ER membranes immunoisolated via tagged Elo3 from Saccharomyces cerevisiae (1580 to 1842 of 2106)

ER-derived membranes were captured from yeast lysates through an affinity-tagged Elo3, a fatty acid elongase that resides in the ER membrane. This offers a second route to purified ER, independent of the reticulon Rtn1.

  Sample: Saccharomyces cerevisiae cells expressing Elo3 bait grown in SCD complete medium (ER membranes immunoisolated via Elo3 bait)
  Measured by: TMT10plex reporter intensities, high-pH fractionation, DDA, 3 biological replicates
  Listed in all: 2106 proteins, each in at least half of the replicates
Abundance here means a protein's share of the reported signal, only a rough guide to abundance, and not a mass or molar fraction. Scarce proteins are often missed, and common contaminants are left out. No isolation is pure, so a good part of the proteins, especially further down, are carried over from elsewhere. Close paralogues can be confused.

rank	gene	protein_id	description	share (ppm)	known_location
1580	SKN7	P38889	Transcription factor SKN7	69	nucleus
1581	NGG1	P32494	SAGA complex subunit NGG1	69	nucleus
1582	NIP7	Q08962	60S ribosome subunit biogenesis protein NIP7	69	cytoplasm and nucleus
1583	RRP6	Q12149	Exosome complex exonuclease RRP6	69	nucleus and nucleolus
1584	YPL067C	Q02754	Uncharacterized protein YPL067C	69	cytoplasm
1585	UTR4	P32626	Enolase-phosphatase E1	69	cytoplasm and nucleus
1586	MRPS17	Q03246	Small ribosomal subunit protein uS17m	69	mitochondrion
1587	ATP11	P32453	Protein ATP11, mitochondrial	68	mitochondrion
1588	CAF4	P36130	CCR4-associated factor 4	68	mitochondrion
1589	PIB2	P53191	Glutamine sensor PIB2	68	vacuole
1590	MAF1	P41910	Repressor of RNA polymerase III transcription MAF1	68	cytoplasm and nucleus
1591	POP5	P28005	Ribonuclease P/MRP protein subunit POP5	68	cytoplasm and nucleus
1592	BUD22	Q04347	Bud site selection protein 22	68	nucleus
1593	FRE8	Q12209	Probable ferric reductase transmembrane component 8	68	membrane
1594	MUK1	Q02866	Protein MUK1	68	cytoplasm
1595	SAP185	P40856	SIT4-associating protein SAP185	67	
1596	INM2	Q05533	Inositol monophosphatase 2	67	
1597	MET2	P08465	Homoserine O-acetyltransferase	67	cytoplasm
1598	YPL225W	Q08971	Protein PBDC1 homolog	67	cytoplasm
1599	NPP1	P25353	Ectonucleotide pyrophosphatase/phosphodiesterase 1	67	membrane
1600	FAA3	P39002	Long-chain-fatty-acid--CoA ligase 3	66	cell membrane
1601	TOS1	P38288	Probable circularly permuted 1,3-beta-glucanase TOS1	66	secreted and cell wall
1602	FSH3	Q99369	Family of serine hydrolases 3	66	
1603	PRP28	P23394	Pre-mRNA-splicing ATP-dependent RNA helicase PRP28	66	cytoplasm and nucleus
1604	AIM18	P38884	Altered inheritance of mitochondria protein 18, mitochondrial	66	mitochondrion
1605	HIS2	P38635	Histidinol-phosphatase	65	
1606	YAK1	P14680	Dual specificity protein kinase YAK1	65	cytoplasm and nucleus
1607	MVP1	P40959	Sorting nexin MVP1	65	cytoplasm and endosome membrane
1608	GIR2	Q03768	Protein GIR2	65	
1609	EXG1	P23776	Glucan 1,3-beta-glucosidase I/II	65	secreted and cell wall
1610	RSM7	P47150	Small ribosomal subunit protein uS7m	65	mitochondrion
1611	MYO3	P36006	Myosin-3	65	cytoplasm and cytoskeleton
1612	GLC3	P32775	1,4-alpha-glucan-branching enzyme	64	cytoplasm
1613	AXL1	P40851	Putative protease AXL1	64	bud neck
1614	COQ9	Q05779	Ubiquinone biosynthesis protein COQ9, mitochondrial	64	mitochondrion
1615	JSN1	P47135	Protein JSN1	64	
1616	REH1	Q06709	Cytoplasmic 60S subunit biogenesis factor REH1	64	cytoplasm
1617	BBP1	Q12365	Spindle pole component BBP1	64	cytoplasm and cytoskeleton
1618	DUN1	P39009	DNA damage response protein kinase DUN1	64	nucleus
1619	JIP5	Q06214	WD repeat-containing protein JIP5	64	nucleus and nucleolus
1620	KIP2	P28743	Kinesin-like protein KIP2	64	cytoplasm and cytoskeleton
1621	OXA1	P39952	Mitochondrial inner membrane protein OXA1	64	mitochondrion
1622	ATG42	P38109	Vacuolar serine-type carboxypeptidase ATG42	64	vacuole
1623	DIM1	P41819	Dimethyladenosine transferase	63	cytoplasm and nucleus
1624	RTC1	Q08281	Restriction of telomere capping protein 1	63	vacuole
1625	RLP24	Q07915	Ribosome biogenesis protein RLP24	63	cytoplasm and nucleus
1626	TFB1	P32776	General transcription and DNA repair factor IIH subunit TFB1	63	nucleus
1627	URB2	P47108	Nucleolar pre-ribosomal-associated protein 2	63	nucleus and nucleolus
1628	RBG2	P53295	Ribosome-interacting GTPase 2	63	cytoplasm
1629	RMT2	Q03305	Protein arginine N-methyltransferase 2	63	cytoplasm and nucleus
1630	MRPL24	P36525	Large ribosomal subunit protein bL28m	63	mitochondrion
1631	LSB1	P53281	LAS seventeen-binding protein 1	62	cytoplasm and nucleus
1632	BUL1	P48524	Ubiquitin ligase-binding protein BUL1	62	cytoplasm
1633	TAH11	P47112	Cell division cycle protein CDT1	62	cytoplasm and nucleus
1634	CKI1	P20485	Choline kinase	62	cytoplasm
1635	SNU114	P36048	Pre-mRNA-splicing factor SNU114	62	nucleus
1636	PKH1	Q03407	Serine/threonine-protein kinase PKH1	62	
1637	PIF1	P07271	ATP-dependent DNA helicase PIF1	62	nucleus and nucleolus
1638	SET5	P38890	Histone-lysine N-methyltransferase SET5	61	nucleus and chromosome
1639	GPB1	Q08886	Guanine nucleotide-binding protein subunit beta 1	61	cytoplasm
1640	IDS2	P46958	IME2-dependent-signaling protein	61	
1641	CYB2	P00175	L-lactate dehydrogenase (cytochrome)	61	mitochondrion
1642	HPR1	P17629	THO complex subunit HPR1	61	nucleus
1643	AIM17	P23180	Probable oxidoreductase AIM17	61	mitochondrion
1644	AGE2	P40529	ADP-ribosylation factor GTPase-activating protein effector protein 2	61	cytoplasm and Golgi
1645	TAF4	P50105	Transcription initiation factor TFIID subunit 4	61	nucleus
1646	FAL1	Q12099	ATP-dependent RNA helicase FAL1	61	nucleus and nucleolus
1647	YGR266W	P53326	Uncharacterized protein YGR266W	61	
1648	TRS31	Q03337	Trafficking protein particle complex subunit 31	61	Golgi and endoplasmic reticulum
1649	NAT3	Q06504	N-terminal acetyltransferase B complex catalytic subunit NAT3	60	cytoplasm
1650	SIP5	P40210	Protein SIP5	60	cytoplasm
1651	KAP114	P53067	Importin subunit beta-5	60	cytoplasm and nucleus
1652	NGR1	P32831	Negative growth regulatory protein NGR1	60	
1653	MGM1	P32266	Dynamin-like GTPase MGM1, mitochondrial	60	mitochondrion
1654	KCC4	P25389	Probable serine/threonine-protein kinase KCC4	60	bud neck
1655	YPL245W	Q12179	Uncharacterized protein YPL245W	59	cytoplasm and nucleus
1656	DDI1	P40087	DNA damage-inducible protein 1	59	cytoplasm and cell membrane
1657	YGL159W	P53110	Uncharacterized protein YGL159W	59	
1658	EAF1	Q06337	Chromatin modification-related protein EAF1	59	nucleus
1659	CMP2	P14747	Serine/threonine-protein phosphatase 2B catalytic subunit A2	59	
1660	STE11	P23561	Serine/threonine-protein kinase STE11	59	
1661	SMC5	Q08204	Structural maintenance of chromosomes protein 5	59	nucleus and chromosome
1662	HBS1	P32769	Elongation factor 1 alpha-like protein	59	cytoplasm
1663	CDC14	Q00684	Tyrosine-protein phosphatase CDC14	59	nucleus and nucleolus
1664	SGF73	P53165	SAGA complex subunit SGF73	58	nucleus and cytoplasm
1665	RAD27	P26793	Flap endonuclease 1	58	nucleus and nucleolus
1666	AEP2	P22136	ATPase expression protein 2, mitochondrial	58	mitochondrion
1667	ORC5	P50874	Origin recognition complex subunit 5	58	nucleus
1668	IOC3	P43596	ISWI one complex protein 3	58	nucleus
1669	CFT1	Q06632	Protein CFT1	58	nucleus
1670	SAC3	P46674	Nuclear mRNA export protein SAC3	58	nucleus
1671	MEC1	P38111	Serine/threonine-protein kinase MEC1	58	nucleus
1672	SNF4	P12904	5'-AMP-activated protein kinase subunit gamma	58	nucleus and cytoplasm
1673	PHO4	P07270	Phosphate system positive regulatory protein PHO4	58	cytoplasm and nucleus
1674	FRK1	Q03002	Fatty acyl-CoA synthetase and RNA processing-associated kinase 1	57	cytoplasm
1675	MRX12	P47084	MIOREX complex component 12	57	mitochondrion
1676	YHL008C	P38750	Uncharacterized transporter YHL008C	57	membrane
1677	SPC97	P38863	Spindle pole body component SPC97	57	nucleus and cytoplasm
1678	YML131W	Q03102	Uncharacterized membrane protein YML131W	57	membrane
1679	SCC2	Q04002	Sister chromatid cohesion protein 2	57	nucleus and chromosome
1680	TTI1	P36097	TEL2-interacting protein 1	57	cytoplasm and nucleus
1681	RTC5	Q12108	Restriction of telomere capping protein 5	57	cytoplasm
1682	CCW14	O13547	Covalently-linked cell wall protein 14	57	secreted and cell wall
1683	MGS1	P40151	DNA-dependent ATPase MGS1	56	nucleus
1684	MRPL51	Q06090	Large ribosomal subunit protein mL43	56	mitochondrion
1685	HER1	Q12276	HMG2-induced ER-remodeling protein 1	56	cytoplasm
1686	LCP5	P40079	U3 small nucleolar ribonucleoprotein protein LCP5	56	nucleus and nucleolus
1687	KAP120	Q02932	Importin beta-like protein KAP120	56	cytoplasm and nucleus
1688	GAL83	Q04739	SNF1 protein kinase subunit beta-3	56	cytoplasm and nucleus
1689	NAM9	P27929	Small ribosomal subunit protein uS4m	56	mitochondrion
1690	CDC27	P38042	Anaphase-promoting complex subunit CDC27	55	cytoplasm and nucleus
1691	ARP9	Q05123	Actin-like protein ARP9	55	nucleus
1692	PFA5	Q03289	Palmitoyltransferase PFA5	55	membrane
1693	MDV1	P47025	Mitochondrial division protein 1	55	mitochondrion
1694	TCO89	Q08921	Target of rapamycin complex 1 subunit TCO89	55	cell membrane and vacuole
1695	PET8	P38921	Putative mitochondrial carrier protein PET8	55	mitochondrion
1696	HCH1	P53834	Hsp90 co-chaperone HCH1	55	cytoplasm and nucleus
1697	NBP35	P52920	Cytosolic Fe-S cluster assembly factor NBP35	55	cytoplasm and nucleus
1698	CFT2	Q12102	Cleavage factor two protein 2	55	nucleus
1699	BEM4	P39011	GTPase-GDP dissociation stimulator BEM4	54	nucleus and cytoplasm
1700	VHS3	Q08438	Phosphopantothenoylcysteine decarboxylase subunit VHS3	54	
1701	MRPL9	P31334	Large ribosomal subunit protein uL3m	54	mitochondrion
1702	TOF2	Q02208	Topoisomerase 1-associated factor 2	54	nucleus
1703	LYS20	P48570	Homocitrate synthase, cytosolic isozyme	54	cytoplasm
1704	YRB30	P53107	Ran-specific GTPase-activating protein 30	54	cytoplasm and nucleus
1705	DNA2	P38859	DNA replication ATP-dependent helicase/nuclease DNA2	54	nucleus and chromosome
1706	CUE4	Q04201	CUE domain-containing protein CUE4	54	cytoplasm and endoplasmic reticulum
1707	YDR248C	Q03786	Probable gluconokinase	54	cytoplasm
1708	YPR022C	Q12139	Zinc finger protein YPR022C	54	cytoplasm and nucleus
1709	PET54	P10834	Protein PET54	53	mitochondrion
1710	APS2	Q00381	AP-2 complex subunit sigma	53	cell membrane and membrane
1711	NNR2	P36059	ATP-dependent (S)-NAD(P)H-hydrate dehydratase	53	cytoplasm
1712	CCL1	P37366	Cyclin CCL1	53	
1713	IES1	P43579	Ino eighty subunit 1	53	nucleus
1714	PEX6	P33760	Peroxisomal ATPase PEX6	52	cytoplasm and cytosol
1715	TRX3	P25372	Thioredoxin-3, mitochondrial	52	mitochondrion
1716	GLO1	P50107	Glyoxalase I	52	
1717	PRK1	P40494	Actin-regulating kinase PRK1	52	cytoplasm and cytoskeleton
1718	CRM2	Q12275	Homeostatic regulator of DAG	52	vacuole and mitochondrion
1719	LST4	P34239	Protein LST4	52	
1720	SIF2	P38262	SIR4-interacting protein SIF2	52	nucleus
1721	NFS1	P25374	Cysteine desulfurase, mitochondrial	51	mitochondrion
1722	PTP3	P40048	Tyrosine-protein phosphatase 3	51	cytoplasm
1723	CIN8	P27895	Kinesin-like protein CIN8	51	cytoplasm and cytoskeleton
1724	TOA2	P32774	Transcription initiation factor IIA subunit 2	51	cytoplasm and nucleus
1725	STP22	P25604	Suppressor protein STP22 of temperature-sensitive alpha-factor receptor and arginine permease	51	cytoplasm and endosome
1726	GRR1	P24814	SCF E3 ubiquitin ligase complex F-box protein GRR1	51	membrane
1727	SAN1	P22470	Protein SAN1	51	
1728	DSC2	Q08232	DSC E3 ubiquitin ligase complex subunit 2	51	membrane
1729	UTP5	Q04177	U3 small nucleolar RNA-associated protein 5	51	nucleus and nucleolus
1730	GSH1	P32477	Glutamate--cysteine ligase	50	
1731	NUP100	Q02629	Nucleoporin NUP100/NSP100	50	nucleus and nuclear pore complex
1732	VMA22	P38784	Vacuolar ATPase assembly protein VMA22	50	
1733	MRPL8	P22353	Large ribosomal subunit protein bL17m	50	mitochondrion
1734	YLR173W	Q06247	Putative uncharacterized protein YLR173W	50	membrane
1735	DAL81	P21657	Transcriptional activator protein DAL81	50	nucleus
1736	FKH1	P40466	Fork head protein homolog 1	50	nucleus and cytoplasm
1737	FOX2	Q02207	Peroxisomal hydratase-dehydrogenase-epimerase	49	peroxisome
1738	CAK1	P43568	Serine/threonine-protein kinase CAK1	49	
1739	MRC1	P25588	Mediator of replication checkpoint protein 1	49	nucleus
1740	FHL1	P39521	Pre-rRNA-processing protein FHL1	49	nucleus
1741	DPH2	P32461	2-(3-amino-3-carboxypropyl)histidine synthase subunit 2	49	cytoplasm
1742	COG1	P53079	Conserved oligomeric Golgi complex subunit 1	49	Golgi
1743	PHO2	P07269	Regulatory protein PHO2	49	nucleus
1744	LPP1	Q04396	Lipid phosphate phosphatase 1	48	Golgi
1745	SIL1	Q08199	Nucleotide exchange factor SIL1	48	endoplasmic reticulum
1746	YDR222W	Q04925	SVF1-like protein YDR222W	48	cytoplasm
1747	RIB1	P38066	GTP cyclohydrolase-2	48	
1748	NUP85	P46673	Nucleoporin NUP85	48	nucleus and nuclear pore complex
1749	RNA14	P25298	mRNA 3'-end-processing protein RNA14	48	nucleus and cytoplasm
1750	FOL2	P51601	GTP cyclohydrolase 1	48	
1751	HSE1	P38753	Class E vacuolar protein-sorting machinery protein HSE1	47	endosome membrane
1752	YPK2	P18961	Serine/threonine-protein kinase YPK2/YKR2	47	cytoplasm
1753	SQS1	P53866	Protein SQS1	47	cytoplasm and nucleus
1754	CTR86	P25355	Ataxin-10 homolog	47	cytoplasm
1755	PRI2	P20457	DNA primase large subunit	47	
1756	PHM7	Q12252	Phosphate metabolism protein 7	47	cell membrane
1757	RGA1	P39083	Rho-type GTPase-activating protein 1	47	
1758	HIR3	P47171	Histone transcription regulator 3	47	nucleus and chromosome
1759	CLF1	Q12309	Pre-mRNA-splicing factor CLF1	47	nucleus
1760	LIP5	P32875	Lipoyl synthase, mitochondrial	46	mitochondrion
1761	UPF3	P48412	Nonsense-mediated mRNA decay protein 3	46	nucleus
1762	BUD2	P33314	Inhibitory regulator protein BUD2/CLA2	46	
1763	PTC1	P35182	Protein phosphatase 2C homolog 1	46	peroxisome
1764	PRP39	P39682	Pre-mRNA-processing factor 39	46	nucleus
1765	MDJ2	P42834	Mitochondrial DnaJ homolog 2	46	mitochondrion
1766	MRPL13	Q02204	Large ribosomal subunit protein mL50	46	mitochondrion
1767	EUG1	P32474	Protein disulfide-isomerase EUG1	45	endoplasmic reticulum
1768	AIM29	P36154	Altered inheritance rate of mitochondria protein 29	45	cytoplasm
1769	ROM2	P51862	RHO1 GDP-GTP exchange protein 2	45	
1770	SIP1	P32578	SNF1 protein kinase subunit beta-1	45	cytoplasm and vacuole
1771	UTP8	P53276	U3 small nucleolar RNA-associated protein 8	45	nucleus and nucleolus
1772	FOB1	O13329	DNA replication fork-blocking protein FOB1	45	nucleus and nucleolus
1773	YGL082W	P53155	Uncharacterized protein YGL082W	45	cytoplasm and nucleus
1774	CDC7	P06243	Cell division control protein 7	45	
1775	RUB1	Q03919	NEDD8-like protein RUB1	45	
1776	PRP22	P24384	Pre-mRNA-splicing factor ATP-dependent RNA helicase PRP22	45	nucleus
1777	MEU1	Q07938	S-methyl-5'-thioadenosine phosphorylase	45	cytoplasm and nucleus
1778	COQ1	P18900	Hexaprenyl pyrophosphate synthase, mitochondrial	44	mitochondrion
1779	PEX10	Q05568	Peroxisome biogenesis factor 10	44	peroxisome
1780	RTC4	P53850	Restriction of telomere capping protein 4	44	cytoplasm and nucleus
1781	TGL5	Q12043	Triacylglycerol lipase 5	44	lipid droplet
1782	YPL107W	Q02873	UPF0651 protein YPL107W, mitochondrial	44	mitochondrion
1783	LGE1	Q02796	Transcriptional regulatory protein LGE1	44	nucleus
1784	PEX27	Q08580	Peroxisomal membrane protein PEX27	44	peroxisome
1785	GLD1	Q06104	Golgi/endosome-localized DSC protein 1	44	Golgi and endosome membrane
1786	CAF120	P53836	CCR4-NOT transcriptional complex subunit CAF120	44	cytoplasm and nucleus
1787	YCS4	Q06156	Condensin complex subunit 1	44	nucleus and chromosome
1788	COX11	P19516	Cytochrome c oxidase assembly protein COX11, mitochondrial	44	mitochondrion
1789	PSY4	P38193	Serine/threonine-protein phosphatase 4 regulatory subunit 2	43	nucleus
1790	NAB3	P38996	Nuclear polyadenylated RNA-binding protein 3	43	nucleus and nucleoplasm
1791	BUD4	P47136	Bud site selection protein 4	43	bud neck
1792	MHO1	P47085	MEMO1 family protein MHO1	43	cytoplasm and nucleus
1793	MFG1	Q07684	Morphogenetic regulator of filamentous growth protein 1	43	nucleus
1794	ECM32	P32644	Putative ATP-dependent RNA helicase ECM32	43	cytoplasm
1795	SEN34	P39707	tRNA-splicing endonuclease subunit SEN34	42	nucleus and endomembrane system
1796	RIM15	P43565	Serine/threonine-protein kinase RIM15	42	cytoplasm and nucleus
1797	PKH3	Q03306	Serine/threonine-protein kinase PKH3	42	
1798	NNR1	P40165	NAD(P)H-hydrate epimerase	42	cytoplasm and mitochondrion
1799	RAD5	P32849	DNA repair protein RAD5	42	cytoplasm and nucleus
1800	SWT1	Q12104	Transcriptional protein SWT1	42	nucleus
1801	ZAP1	P47043	Zinc-responsive transcriptional regulator ZAP1	42	nucleus
1802	OCT1	P35999	Mitochondrial intermediate peptidase	42	mitochondrion
1803	RBS1	Q05672	RNA-binding suppressor of PAS kinase protein 1	41	cytoplasm
1804	SRS2	P12954	ATP-dependent DNA helicase SRS2	41	nucleus
1805	FUB1	P25659	Silencing boundary-establishment protein FUB1	41	
1806	KSP1	P38691	Serine/threonine-protein kinase KSP1	41	nucleus
1807	DOT1	Q04089	Histone-lysine N-methyltransferase, H3 lysine-79 specific	41	nucleus
1808	MRPS9	P38120	Small ribosomal subunit protein uS9m	41	mitochondrion
1809	AIM19	P40502	Altered inheritance of mitochondria protein 19, mitochondrial	40	mitochondrion
1810	YPS7	Q06325	Aspartic proteinase yapsin-7	40	cytoplasm and endoplasmic reticulum
1811	KAP122	P32767	Importin beta-like protein KAP122	40	nucleus
1812	YPR147C	Q06522	Lipid droplet-associated triacylglycerol lipase	40	lipid droplet and membrane
1813	PSY2	P40164	Serine/threonine-protein phosphatase 4 regulatory subunit 3	40	nucleus
1814	PRY2	P36110	Protein PRY2	40	secreted
1815	YVH1	Q02256	Tyrosine-protein phosphatase YVH1	40	
1816	SRB4	P32569	Mediator of RNA polymerase II transcription subunit 17	40	nucleus
1817	RGD3	P38870	Rho-GTPase-activating protein RGD3	40	cytoplasmic vesicle membrane and cell membrane
1818	ORC3	P54790	Origin recognition complex subunit 3	39	nucleus
1819	CKB1	P43639	Casein kinase II subunit beta	39	
1820	PEX5	P35056	Peroxisomal targeting signal receptor	39	cytoplasm and cytosol
1821	FRQ1	Q06389	Calcium-binding protein NCS-1	39	bud membrane
1822	DUO1	P53168	DASH complex subunit DUO1	39	nucleus and cytoplasm
1823	PRS1	P32895	Ribose-phosphate pyrophosphokinase 1	39	cytoplasm
1824	ATG17	Q06410	Autophagy-related protein 17	39	cytoplasm and preautophagosomal structure membrane
1825	PUF2	Q12221	mRNA-binding protein PUF2	39	cytoplasm
1826	RPN8	Q08723	26S proteasome regulatory subunit RPN8	39	
1827	YTA6	P40328	Probable 26S proteasome subunit YTA6	39	
1828	POL3	P15436	DNA polymerase delta catalytic subunit	39	nucleus
1829	FMP46	P36141	Putative redox protein FMP46, mitochondrial	39	mitochondrion
1830	SMC6	Q12749	Structural maintenance of chromosomes protein 6	38	nucleus and chromosome
1831	CDC8	P00572	Thymidylate kinase	38	
1832	NDC80	P40460	Kinetochore protein NDC80	38	nucleus and chromosome
1833	CTK3	P46963	CTD kinase subunit gamma	38	nucleus and nucleolus
1834	YML020W	Q03722	Uncharacterized protein YML020W	38	
1835	RET3	P53600	Coatomer subunit zeta	38	cytoplasm and Golgi
1836	ORC6	P38826	Origin recognition complex subunit 6	38	nucleus
1837	RAM1	P22007	Protein farnesyltransferase subunit beta	37	cytoplasm
1838	COX12	Q01519	Cytochrome c oxidase subunit 12, mitochondrial	37	mitochondrion
1839	RAV1	P47104	Regulator of V-ATPase in vacuolar membrane protein 1	37	endomembrane system
1840	MRPL11	P36521	Large ribosomal subunit protein uL10m	37	mitochondrion
1841	RSM19	P53733	Small ribosomal subunit protein uS19m	37	mitochondrion
1842	YLR345W	Q06137	Putative 6-phosphofructo-2-kinase/fructose-2,6-bisphosphatase YLR345W	37	cytoplasm